## EOG090X01UY Eukaryotic translation initiation factor 3 subunit B, Daphnia magna

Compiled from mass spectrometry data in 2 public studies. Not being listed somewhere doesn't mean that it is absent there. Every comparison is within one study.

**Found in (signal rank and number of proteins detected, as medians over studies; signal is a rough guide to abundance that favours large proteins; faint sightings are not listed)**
• whole organism — no. 330 of 2300 (1 study)
• gut — no. 680 of 5000 (1 study)
• whole body — no. 750 of 4400 (1 study)